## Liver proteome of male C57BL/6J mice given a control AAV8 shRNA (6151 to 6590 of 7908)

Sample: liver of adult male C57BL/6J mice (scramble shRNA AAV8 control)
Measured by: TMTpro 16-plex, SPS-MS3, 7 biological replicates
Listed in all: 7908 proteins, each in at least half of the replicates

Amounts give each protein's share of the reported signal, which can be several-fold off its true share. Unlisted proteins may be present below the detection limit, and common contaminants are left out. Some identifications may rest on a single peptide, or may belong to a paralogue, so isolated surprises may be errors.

gene name,share (ppm)
Myo19,11
Fibp,11
Znf800,11
Yipf4,11
Slfn5,11
Cirbp,11
Xaf1,11
Gpalpp1,11
Ccnt2,11
Gcfc2,11
Snx29,11
Ano1,11
Fgd5,11
P33monox,11
Col4a1,11
Dctpp1,11
Tax1bp3,11
Ikbke,11
Noa1,11
Ptpn2,11
Apcs,11
Fbxo11,11
Tent2,11
Pnp2,11
Usp48,11
Edrf1,11
Mtg2,11
Mtfp1,11
Gmeb2,11
Kctd21,11
Flcn,11
Anapc5,11
Ighmbp2,11
Tmem129,11
Ctc1,11
Ptdss2,11
Mxra8,11
Gimap5,11
Bag2,11
Hgfac,11
Mpo,11
Zkscan3,11
Trappc2,11
Ngrn,11
Glmp,11
Gxylt1,11
Cbl,11
Arid2,11
Bst2,10
Sdc1,10
Stx17,10
Nfyb,10
Fpgs,10
Ncdn,10
Kiaa0513,10
Cpeb3,10
Fmnl3,10
Alkbh7,10
Fig4,10
Gpn3,10
Bloc1s4,10
Secisbp2,10
Atp8a1,10
Rc3h2,10
Pcnx3,10
Prkd3,10
Rpusd4,10
Ap4e1,10
Txnl4b,10
Ap4m1,10
Lama5,10
Naa30,10
Zfc3h1,10
Ggt6,10
Jagn1,10
Pde5a,10
Yae1d1,10
Cln8,10
Slc38a2,10
Arhgap4,10
Polr2l,10
Rsl24d1,10
Git1,10
Pcsk6,10
Tmem106b,10
Sp3,10
Xkr9,10
Entpd8,10
Pagr1a,10
Gdpgp1,10
Trpc4ap,10
Acvr2a,10
Ino80b,10
Mllt1,10
Clk4,10
Aldh18a1,10
Lpar6,10
Gps2,10
Cdk7,10
Glrx,10
Arrdc1,10
Lcn2,10
Reep4,10
Mgme1,10
Ndel1,10
Hlcs,10
Mical2,10
Spns1,10
Kdr,10
Ighv3-5,10
Nr1h4,10
Pigu,10
F8a1,10
Myo7a,10
Gpatch4,9.9
Lats1,9.9
Map3k11,9.9
Phospho2,9.9
Tbc1d8,9.9
Mki67,9.9
Dolk,9.9
Prelid3b,9.9
Kif16b,9.9
Traip,9.9
Prkcz,9.9
Tspan31,9.9
Dnajc28,9.9
Mkln1,9.9
Polr2h,9.8
Micu2,9.8
Gtf2h2,9.8
Hpf1,9.8
Itga3,9.8
0610012G03Rik,9.8
Med15,9.8
Shkbp1,9.7
Rere,9.7
Nek3,9.7
Abhd18,9.7
Q80X32,9.7
Rpf2,9.7
Sh3kbp1,9.7
Ern1,9.7
Dph7,9.7
Ap4b1,9.7
Myo1g,9.7
Setx,9.7
Psph,9.7
Slc12a9,9.7
Fxyd1,9.6
Uqcc6,9.6
Scamp4,9.6
Tm6sf2,9.6
Med27,9.6
Cyb5r4,9.6
Ncf2,9.6
Vsir,9.6
Hira,9.6
Pdgfrb,9.6
Sumf2,9.6
Tmem30b,9.6
Fgd2,9.6
Extl3,9.6
Wfikkn2,9.6
Cry1,9.5
Dcun1d4,9.5
Slc25a37,9.5
Mapkapk5,9.5
Bacc1,9.5
Sfswap,9.5
Trub1,9.5
Mettl1,9.5
Ndrg3,9.5
Apc,9.4
Serinc3,9.4
Fabp7,9.4
Naip2,9.4
Fzd7,9.4
Fastkd5,9.4
Usp30,9.4
Serinc1,9.4
Ggt5,9.4
Dennd2b,9.4
Pias1,9.4
Nde1,9.3
Timm10b,9.3
Opa3,9.3
Apon,9.3
2210010C04Rik,9.3
Cyth2,9.3
Snupn,9.3
Chchd6,9.3
Orc4,9.3
Gpatch1,9.3
Dph6,9.2
Snrnp27,9.2
Tmem150a,9.2
Nkapd1,9.2
Adprm,9.2
Ppp1r9b,9.2
Nsd1,9.2
Pias4,9.2
Qtrt2,9.2
Impact,9.2
Marveld2,9.1
Nol7,9.1
Cln5,9.1
Ptpn21,9.1
Atp11b,9.1
Tek,9.1
Manbal,9.1
Kctd9,9.1
Qtrt1,9.1
Atat1,9.1
Swsap1,9.1
Palm,9.1
Filip1l,9.1
Smyd3,9.1
Abca7,9.1
Serpina11,9
Zcchc24,9
Cabin1,9
Fhip1b,9
Lbp,9
Atf7ip,9
Inhbc,9
Hdac11,9
Mkrn1,9
Abcb1a,9
R3hdm2,9
Cfap36,9
Xpo6,9
Limd2,8.9
Wdr83,8.9
Ankib1,8.9
Endod1,8.9
Cry2,8.9
Tspan9,8.9
Slc23a2,8.9
Ctrb1,8.9
Nme7,8.9
Icam2,8.8
Abt1,8.8
Abr,8.8
Sft2d2,8.8
Lrat,8.8
Psmg3,8.8
Smug1,8.8
Gpm6a,8.8
Ube2g2,8.8
Plcxd2,8.8
Cptp,8.8
Mterf4,8.8
Mras,8.7
Cblb,8.7
Ogfod2,8.7
Ehbp1l1,8.7
Dennd11,8.7
Cd59a,8.7
Med16,8.7
Ncoa6,8.7
Camk1,8.7
Fbxo9,8.7
Eif1a,8.6
Them6,8.6
Twnk,8.6
Bcl7b,8.6
Slc44a1,8.6
Gabarapl1,8.6
Cdk5rap1,8.6
Sh3pxd2b,8.6
Cox4i2,8.6
Nol10,8.6
Eef1akmt1,8.6
Zfyve9,8.6
Atraid,8.6
Itpk1,8.6
Hif1an,8.6
Clock,8.5
Pcx,8.5
Phf2,8.5
Slc2a3,8.5
Rogdi,8.5
Ndst2,8.5
Specc1,8.5
Bnip2,8.5
Ugt2a2,8.5
Pde8b,8.5
Cwc15,8.5
Wwc2,8.5
Wdfy2,8.5
Fam20b,8.5
Slc2a1,8.5
Abhd17b,8.5
Slc20a1,8.5
Nob1,8.4
Stradb,8.4
Ppp3r1,8.4
Spint2,8.4
Mad2l1bp,8.4
Polg,8.4
Apol7a,8.4
Slc30a5,8.4
2310061I04Rik,8.4
Ttpal,8.4
Kdm2a,8.4
Treml1,8.4
Sesn3,8.4
Snx14,8.4
Dvl3,8.4
Vma22,8.3
Emc6,8.3
Gngt2,8.3
Rab40c,8.3
Aptx,8.3
2200002D01Rik,8.3
Lmcd1,8.3
Dcp1a,8.3
Tor2a,8.3
Polr1f,8.3
Abcc4,8.3
Gtf3c2,8.3
Ttf2,8.2
Lto1,8.2
Myl6b,8.2
Rftn1,8.2
Bnip3l,8.2
P3h1,8.2
Aqp4,8.2
Apof,8.2
Chchd10,8.2
Tmem128,8.2
Unkl,8.2
Tlk2,8.2
Npr1,8.2
Tk2,8.2
Lrrc3,8.2
Surf2,8.1
Kif3a,8.1
Dck,8.1
Mak16,8.1
Klhdc10,8.1
Vps37b,8.1
Alg12,8.1
Atg14,8.1
Synpo,8.1
Pip5k1a,8.1
Siglec12,8.1
Gpc6,8.1
P10404,8.1
Adipoq,8.1
Dvl2,8
Agtr1b,8
Inhbe,8
Rabif,8
Suco,8
Arsa,8
Dpy30,8
Clec16a,8
Clcn4,7.9
Wscd1,7.9
Mreg,7.9
Dpt,7.9
Arhgap30,7.9
R3hdm1,7.9
Bax,7.9
Snx11,7.9
Sncg,7.9
Lyrm2,7.9
Txndc9,7.9
Jmjd1c,7.9
Q922M7,7.9
Slc4a2,7.8
Ighv7-1,7.8
Mcm10,7.8
Helz,7.8
Sdhaf3,7.8
Lrig1,7.8
Champ1,7.8
Mcm3ap,7.8
Polr3c,7.8
Tbrg1,7.8
Orm2,7.8
Clca3a1,7.8
Zdhhc6,7.8
Ap1ar,7.8
Gzma,7.8
Camlg,7.8
Lrrc25,7.8
Slc14a1,7.7
Lxn,7.7
Orai1,7.7
Entpd6,7.7
Dxo,7.7
Ttc32,7.7
Ndufa11,7.7
Dcun1d5,7.7
Chpt1,7.7
Crym,7.7
Pias2,7.7
Npm3,7.7
Urgcp,7.7
Senp8,7.7
Ormdl1,7.7
Hycc1,7.6
Ell,7.6
Ralgds,7.6
Fkbp9,7.6
Aagab,7.6
Dcun1d3,7.6
Pla2g4a,7.6
Aff4,7.6
Zdhhc17,7.6
Rtn3,7.6
Pde4c,7.6
Idua,7.5
Tmem63a,7.5
Snx24,7.5
Adgre5,7.5
Znf219,7.5
Trpm7,7.5
Mtmr14,7.5
Abtb2,7.5
Snrpd3,7.5
Smad1,7.5
Kiaa0319l,7.5
Pnlip,7.5
Usp38,7.5
Bmal1,7.5
Tmem86b,7.5
Rif1,7.5
Ankrd52,7.4
Pih1d1,7.4
Uxt,7.4
Tpst1,7.4
Abcc1,7.4
Zfp384,7.4
Dlgap4,7.4
Tstd1,7.4
Tmem109,7.4